**Protein Z, vitamin K-dependent plasma glycoprotein a (proza), Danio rerio**

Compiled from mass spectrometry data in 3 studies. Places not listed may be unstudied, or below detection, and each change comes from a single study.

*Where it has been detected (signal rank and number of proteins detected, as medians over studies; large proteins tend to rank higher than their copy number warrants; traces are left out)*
* atrium: rank 1400 of 5300 (1 study)
* larval trunk: rank 1600 of 5700 (1 study)
* ventricle: rank 1600 of 5000 (1 study)
* PAC2 cells: rank 4300 of 6400 (1 study)